# Proteins of a Komagataeibacter-dominated vinegar community at the end of the loading phase of submerged acetification (rows 1–227 of 909)

Vinegar is made industrially by acetic acid bacteria that oxidize ethanol to acetic acid in aerated submerged bioreactors. This reactor was run semi-continuously: each cycle refills it with fresh alcoholic medium, here diluted fine wine, lets the bacteria deplete the ethanol, then removes half the volume. Cells were collected at the end of the refilling phase and their proteins analysed as a metaproteome. Komagataeibacter europaeus dominates the community, alongside several related Komagataeibacter, Acetobacter and Gluconacetobacter species.

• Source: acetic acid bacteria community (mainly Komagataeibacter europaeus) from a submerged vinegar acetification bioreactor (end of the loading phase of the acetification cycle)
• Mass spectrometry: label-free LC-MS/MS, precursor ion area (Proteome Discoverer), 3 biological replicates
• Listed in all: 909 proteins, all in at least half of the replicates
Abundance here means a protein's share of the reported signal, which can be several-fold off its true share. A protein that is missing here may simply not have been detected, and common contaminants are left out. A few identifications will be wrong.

• CFR72_16385 (Arylesterase) from Gluconacetobacter entanii: 110000 ppm
• nlhH3 (Carboxylesterase NlhH): 65000 ppm
• groL (60 kDa chaperonin) from Oleomonas cavernae: 31000 ppm
• tuf (Elongation factor Tu): 24000 ppm
• htpG (Chaperone protein HtpG): 19000 ppm
• Geu3261_0021_033 (Linocin M18 bacteriocin protein): 14000 ppm
• adhB (Alcohol dehydrogenase (quinone), cytochrome c subunit): 13000 ppm
• xpkA (Probable phosphoketolase): 12000 ppm
• cspE (Cold shock-like protein CspE): 10000 ppm
• tuf (Elongation factor Tu) from Gluconobacter cerinus: 9900 ppm
• Geu3261_0019_029 (Alcohol dehydrogenase PQQ-dependent, large subunit): 9600 ppm
• tuf (Elongation factor Tu) from Commensalibacter intestini: 9400 ppm, found in 2 of 3
• KOEU_12010 (DUF1269 domain-containing protein): 8800 ppm
• rplY (50S ribosomal protein L25): 7900 ppm
• dnaK (Chaperone protein DnaK) from Roseicella frigidaeris: 7900 ppm
• tal (Transaldolase): 7800 ppm
• ahpC (Alkyl hydroperoxide reductase C): 7600 ppm
• Geu3261_0080_021 (30S ribosomal protein S1): 7400 ppm
• Geu3261_0121_008 (Aldo/keto reductase, 2,5-diketo-D-gluconate reductase): 7200 ppm
• GLUCORHAEAF1_03315 (Dihydropteridine reductase): 6600 ppm
• KOEU_19720 (Uncharacterized protein): 6400 ppm
• rpoA (DNA-directed RNA polymerase subunit alpha): 6200 ppm
• groS (10 kDa chaperonin): 6000 ppm
• pnp (Polyribonucleotide nucleotidyltransferase): 5800 ppm
• fusA (Elongation factor G): 5700 ppm
• tig (Trigger factor): 5200 ppm
• rpoB (DNA-directed RNA polymerase subunit beta): 5100 ppm
• atpA (ATP synthase subunit alpha): 5100 ppm
• argG (Argininosuccinate synthase): 4900 ppm
• GLUCORHAEAF1_07890 (Oxidoreductase): 4900 ppm
• rpoC (DNA-directed RNA polymerase subunit beta'): 4800 ppm
• Geu3261_0031_016 (Heat shock protein Hsp20/HspA): 4700 ppm
• HC62_16340 (Restriction endonuclease subunit S) from Acetobacter tropicalis: 4400 ppm
• etfA (Electron transfer flavoprotein subunit alpha): 4400 ppm
• Geu3261_0026_015 (Metal dependent hydrolase): 4200 ppm
• rplS (50S ribosomal protein L19): 4200 ppm
• clpB (Chaperone protein ClpB): 4200 ppm
• rplJ (50S ribosomal protein L10): 4000 ppm
• GLUCORHAEAF1_07920 (Aliphatic nitrilase): 3900 ppm
• adh (Alcohol dehydrogenase): 3900 ppm
• metK (S-adenosylmethionine synthase): 3800 ppm
• Geu3261_0074_004 (Aldehyde dehydrogenase): 3800 ppm
• fdhF (Formate dehydrogenase H): 3700 ppm
• Geu3261_0010_042 (Aldo/keto reductase): 3700 ppm
• atpD (ATP synthase subunit beta): 3600 ppm
• Geu3261_0133_018 (Fructose-1,6-bisphosphatase): 3500 ppm
• fda2 (Fructose-bisphosphate aldolase class 1): 3500 ppm
• rne2 (Ribonuclease E): 3500 ppm
• Geu3261_0200_013 (2-oxoglutarate dehydrogenase E1 component): 3400 ppm
• ileS (Isoleucine--tRNA ligase): 3400 ppm
• etfB (Electron transfer flavoprotein subunit beta): 3100 ppm
• nusG (Transcription termination/antitermination protein NusG): 3100 ppm
• rpsF (30S ribosomal protein S6): 3000 ppm
• rplO (50S ribosomal protein L15): 3000 ppm
• Geu3261_0173_003 (Amidohydrolase 3): 3000 ppm
• glnA (Glutamine synthetase): 3000 ppm
• CXP35_00755 (MSMEG_0569 family flavin-dependent oxidoreductase): 2900 ppm
• groL (60 kDa chaperonin): 2900 ppm
• glyA2 (Serine hydroxymethyltransferase): 2900 ppm
• KOEU_06480 (Membrane-bound aldehyde dehydrogenase [pyrroloquinoline-quinone]): 2900 ppm
• gatB (Aspartyl/glutamyl-tRNA(Asn/Gln) amidotransferase subunit B): 2800 ppm
• ilvC (Ketol-acid reductoisomerase (NADP(+))): 2800 ppm
• CFR76_13030 (Aldo/keto reductase): 2800 ppm, found in 2 of 3
• acnA (Aconitate hydratase): 2800 ppm
• Geu3261_0222_024 (Alkyl hydroperoxide reductase C): 2600 ppm
• nusA (Transcription termination/antitermination protein NusA): 2600 ppm
• Asru_0840_04 (30S ribosomal protein S1) from Acidisphaera rubrifaciens: 2600 ppm
• ssb1 (Single-stranded DNA-binding protein): 2500 ppm
• pepA (Probable cytosol aminopeptidase): 2500 ppm
• KOEU_15930 (Tr-type G domain-containing protein): 2500 ppm
• cysNC (Adenylyl-sulfate kinase): 2500 ppm
• htpG (Chaperone protein HtpG) from Neoasaia chiangmaiensis: 2400 ppm, found in 2 of 3
• gtaB (UTP--glucose-1-phosphate uridylyltransferase): 2400 ppm
• Geu3261_0214_012 (Branched-chain-amino-acid aminotransferase): 2400 ppm
• zwf2 (Glucose-6-phosphate 1-dehydrogenase): 2400 ppm
• dxs1 (1-deoxy-D-xylulose-5-phosphate synthase): 2400 ppm
• FKW31_10865 (Alkene reductase) from Acetobacter sp. DmW_136: 2400 ppm
• Geu3261_0200_002 (Succinate dehydrogenase flavoprotein subunit): 2400 ppm
• metB (O-succinylhomoserine sulfhydrylase): 2300 ppm
• Geu3261_0053_050 (Translation initiation inhibitor/endoribonuclease L-PSP): 2300 ppm
• GLUCORHAEAF1_18990 (LysR family transcriptional regulator): 2200 ppm
• ppa (Inorganic pyrophosphatase): 2200 ppm
• Geu3261_0188_017 (Peroxiredoxin): 2200 ppm
• KOEU_25240 (Putative DEAD-box ATP-dependent RNA helicase): 2100 ppm
• Geu3261_0060_019 (Ferredoxin--NADP reductase): 2100 ppm
• por2 (Polyol:NADP oxidoreductase): 2100 ppm
• glpK1 (Glycerol kinase): 2100 ppm
• bfr (Bacterioferritin): 2100 ppm
• rpsD (30S ribosomal protein S4): 2100 ppm
• rebO1 (Flavin-dependent L-tryptophan oxidase RebO): 2100 ppm
• rpsG (30S ribosomal protein S7): 2100 ppm
• rpsI (30S ribosomal protein S9): 2000 ppm
• aspS (Aspartate--tRNA(Asp/Asn) ligase): 2000 ppm
• rplF (50S ribosomal protein L6): 2000 ppm
• ackA (Acetate kinase): 1900 ppm
• gltX (Glutamate--tRNA ligase): 1900 ppm
• AD940_07650 (Transcriptional initiation protein Tat) from Gluconobacter thailandicus: 1900 ppm
• purH (Bifunctional purine biosynthesis protein PurH): 1900 ppm
• dnaK (Chaperone protein DnaK) from Gluconacetobacter diazotrophicus: 1800 ppm
• CFR80_07705 (DNA-binding response regulator): 1800 ppm
• dapD (2,3,4,5-tetrahydropyridine-2,6-dicarboxylate N-succinyltransferase): 1800 ppm
• Geu3261_0004_069 (Superoxide dismutase): 1800 ppm
• ppiB (Peptidyl-prolyl cis-trans isomerase): 1800 ppm
• Geu3261_0134_020 (Glycine cleavage system T protein/aminomethyltransferase): 1800 ppm
• yieH2 (6-phosphogluconate phosphatase): 1800 ppm
• rplC (50S ribosomal protein L3): 1800 ppm
• rpsL (30S ribosomal protein S12) from Gluconobacter wancherniae: 1700 ppm, found in 2 of 3
• hicd (Homoisocitrate dehydrogenase): 1700 ppm
• leuB (3-isopropylmalate dehydrogenase): 1700 ppm
• KOEU_10700 (Oleate hydratase): 1700 ppm
• gap (Glyceraldehyde-3-phosphate dehydrogenase): 1600 ppm
• KOEU_07990 (Nitronate monooxygenase): 1600 ppm
• gatA (Glutamyl-tRNA(Gln) amidotransferase subunit A): 1600 ppm
• groL (60 kDa chaperonin) from Acidocella sp. MX-AZ02: 1600 ppm
• eno (Enolase): 1600 ppm
• carB (Carbamoyl-phosphate synthase large chain): 1600 ppm
• aldG (Membrane-bound aldehyde dehydrogenase small subunit): 1600 ppm
• NBRC3299_1420 (Uncharacterized protein) from Acetobacter pasteurianus: 1500 ppm
• rpsE (30S ribosomal protein S5): 1500 ppm
• adhT2 (Alcohol dehydrogenase): 1500 ppm
• ispG (4-hydroxy-3-methylbut-2-en-1-yl diphosphate synthase (flavodoxin)): 1500 ppm
• Geu3261_0087_008 (Aminotransferase, 4-aminobutyrate aminotransferase): 1500 ppm
• aroH (Phospho-2-dehydro-3-deoxyheptonate aldolase): 1500 ppm
• Geu3261_0133_020 (Glycerol-3-phosphate dehydrogenase): 1500 ppm
• aroC (Chorismate synthase): 1400 ppm
• uvrA (UvrABC system protein A): 1400 ppm
• purA (Adenylosuccinate synthetase): 1400 ppm
• cysK1 (Cysteine synthase): 1400 ppm
• pepA2 (Cytosol aminopeptidase): 1400 ppm
• tsf (Elongation factor Ts): 1400 ppm
• rplB (50S ribosomal protein L2): 1400 ppm
• Geu3261_0291_004 (Citrate synthase): 1400 ppm
• asd (Aspartate-semialdehyde dehydrogenase): 1400 ppm
• Geu3261_0068_029 (Beta sliding clamp): 1400 ppm
• secB (Protein-export protein SecB) from Gluconacetobacter sp. SXCC-1: 1400 ppm
• Geu3261_0264_005 (Histidinol dehydrogenase): 1400 ppm
• mtnA (Methylthioribose-1-phosphate isomerase): 1300 ppm
• fccB (Sulfide dehydrogenase [flavocytochrome c] flavoprotein chain): 1300 ppm
• yhdN1 (General stress protein 69): 1300 ppm
• Geu3261_0134_003 (5-aminolevulinate synthase): 1300 ppm
• Geu3261_0052_046 (Enoyl-[acyl-carrier-protein] reductase): 1300 ppm
• rplM (50S ribosomal protein L13): 1300 ppm
• AD940_07645 (Glycine/betaine ABC transporter substrate-binding protein) from Gluconobacter thailandicus: 1300 ppm
• gabD (Succinate-semialdehyde dehydrogenase): 1300 ppm
• ctpB (Carboxy-terminal processing protease CtpB): 1300 ppm
• Geu3261_0169_046 (Probable transcriptional regulatory protein Geu3261_0169_046): 1300 ppm
• ndk (Nucleoside diphosphate kinase): 1300 ppm
• KOEU_14330 (Putative peptidase): 1200 ppm
• ilvD (Dihydroxy-acid dehydratase): 1200 ppm
• sucB (Dihydrolipoyllysine-residue succinyltransferase component of 2-oxoglutarate dehydrogenase complex): 1200 ppm
• hslV (ATP-dependent protease subunit HslV): 1200 ppm
• fba (Fructose-bisphosphate aldolase): 1200 ppm
• dadA (D-amino acid dehydrogenase): 1200 ppm
• guaB (Inosine-5'-monophosphate dehydrogenase): 1200 ppm
• dosP4 (Oxygen sensor protein DosP): 1200 ppm
• infB (Translation initiation factor IF-2): 1200 ppm
• dcd (dCTP deaminase): 1200 ppm
• bglB2 (Thermostable beta-glucosidase B): 1200 ppm
• Geu3261_0222_009 (D-amino acid oxidase): 1200 ppm
• ahcY (Adenosylhomocysteinase): 1200 ppm
• Geu3261_0072_010 (Cellulose synthase subunit D): 1200 ppm, found in 2 of 3
• KOEU_01110 (Long-chain-fatty-acid--AMP ligase FadD26): 1100 ppm
• pgm (Phosphoglucomutase): 1100 ppm
• GLUCORHAEAF1_01310 (Aldose epimerase): 1100 ppm
• efp (Elongation factor P): 1100 ppm
• Gxy13693_018_080 (Alkyl hydroperoxide reductase C): 1100 ppm
• Geu3261_0029_009 (Pyruvate dehydrogenase E1 component subunit beta): 1100 ppm
• wbpE (UDP-2-acetamido-2-deoxy-3-oxo-D-glucuronate aminotransferase): 1100 ppm
• fusA (Elongation factor G) from Dankookia rubra: 1100 ppm, found in 2 of 3
• Geu3261_0127_008 (Cobalamin synthesis protein CobW): 1100 ppm
• KOEU_15120 (YfdX protein): 1100 ppm
• lpd3 (Dihydrolipoyl dehydrogenase): 1100 ppm
• KOEU_22510 (Aldose 1-epimerase): 1100 ppm
• gyrA (DNA gyrase subunit A): 1100 ppm
• gntZ (6-phosphogluconate dehydrogenase, NAD(+)-dependent, decarboxylating): 1100 ppm
• infC (Translation initiation factor IF-3): 1100 ppm
• pucA (Putative xanthine dehydrogenase subunit A): 1100 ppm
• trpA (Tryptophan synthase alpha chain): 1100 ppm
• purL (Phosphoribosylformylglycinamidine synthase subunit PurL): 1100 ppm
• KOEU_31370 (Outer membrane protein): 1100 ppm
• Geu3261_0077_011 (Beta-lactamase): 1100 ppm, found in 2 of 3
• cyoA (Ubiquinol oxidase subunit 2): 1000 ppm
• rpsC (30S ribosomal protein S3): 1000 ppm
• Geu3261_0004_021 (Glutamate synthase): 1000 ppm
• Geu3261_0052_123 (D-3-phosphoglycerate dehydrogenase): 1000 ppm
• Geu3261_0111_023 (Homoserine dehydrogenase): 1000 ppm
• rplU (50S ribosomal protein L21): 1000 ppm
• ASQ42_05960 (NAD-dependent succinate-semialdehyde dehydrogenase) from Parasaccharibacter apium: 1000 ppm
• Geu3261_0001_011 (Cys-tRNA(Pro)/Cys-tRNA(Cys) deacylase): 1000 ppm
• Geu3261_0045_007 (Flavin_Reduct domain-containing protein): 990 ppm
• sufD (FeS cluster assembly protein SufD): 990 ppm
• secA (Protein translocase subunit SecA): 980 ppm
• nnr (Bifunctional NAD(P)H-hydrate repair enzyme): 970 ppm
• aruC (Acetylornithine aminotransferase): 960 ppm
• glmM1 (Phosphoglucosamine mutase): 950 ppm
• Geu3261_0018_016 (3-oxoacyl-[acyl-carrier-protein] synthase 2): 950 ppm
• GLUCORHAEAF1_07905 (Uncharacterized protein): 950 ppm, found in 2 of 3
• Geu3261_0127_010 (Glutathione S-transferase): 950 ppm
• hemB (Delta-aminolevulinic acid dehydratase): 950 ppm
• dhaK1 (Dihydroxyacetone kinase): 940 ppm
• metG (Methionine--tRNA ligase): 940 ppm
• leuC (3-isopropylmalate dehydratase large subunit): 930 ppm
• nodM (Glutamine--fructose-6-phosphate aminotransferase [isomerizing]): 930 ppm
• AD954_05180 (Type I restriction endonuclease subunit M) from Acetobacter cerevisiae: 920 ppm
• Geu3261_0004_007 (Threonine synthase): 920 ppm
• gyrB (DNA gyrase subunit B) from Lichenicoccus roseus: 920 ppm
• glmU (Bifunctional protein GlmU): 910 ppm
• Geu3261_0169_024 (Pyruvate decarboxylase): 900 ppm
• hutU (Urocanate hydratase): 900 ppm
• dnaK1 (Chaperone protein DnaK): 900 ppm
• argJ (Arginine biosynthesis bifunctional protein ArgJ): 890 ppm
• Geu3261_0169_022 (Acetolactate synthase large subunit): 890 ppm
• mhqN (Putative NAD(P)H nitroreductase MhqN): 880 ppm
• thiC (Phosphomethylpyrimidine synthase): 870 ppm
• ptpA (Prolyl tripeptidyl peptidase): 870 ppm
• hisC (Histidinol-phosphate aminotransferase): 870 ppm
• Geu3261_0060_004 (Carbonic anhydrase): 870 ppm
• Geu3261_0043_065 (Cysteine desulfurase activator complex subunit SufB): 860 ppm
• rpsO (30S ribosomal protein S15): 860 ppm
• tolB (Tol-Pal system protein TolB): 860 ppm
• dosP1 (Oxygen sensor protein DosP): 860 ppm
• Geu3261_0134_011 (Lactoylglutathione lyase/glyoxalase): 860 ppm
• Geu3261_0021_032 (Iron-dependent peroxidase): 850 ppm
• Geu3261_0020_055 (Adenylosuccinate lyase): 840 ppm
• hisD1 (Histidinol dehydrogenase): 830 ppm
• rph (Ribonuclease PH): 830 ppm
• GLUCOINTEAF2_0201457 (Cytokinin riboside 5'-monophosphate phosphoribohydrolase): 830 ppm

Two esterases sit at the top, followed by the chaperones GroEL and HtpG and elongation factor Tu; DnaK and ClpB are also abundant but lower. The subunits of the membrane-bound PQQ-dependent alcohol dehydrogenase, the enzyme that carries out the first step of ethanol oxidation in acetic acid bacteria, are also near the top. Because the sample is a mixed community, some proteins appear as several entries assigned to closely related species, and the species calls for conserved proteins are uncertain. The three replicates are different acetification cycles of a single bioreactor run, not independent cultures.